Protein arginine methyltransferase NDUFAF7 (Os01g0588800) in Oryza sativa

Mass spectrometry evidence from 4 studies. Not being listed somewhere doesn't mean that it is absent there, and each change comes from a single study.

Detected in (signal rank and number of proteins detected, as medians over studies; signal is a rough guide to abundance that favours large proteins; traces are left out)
cultured cells [#1300 of 1900 (1 study)]
leaf [#3000 of 7800 (3 studies, 2500 to 5600)]
seed [#2900 of 6000 (1 study)]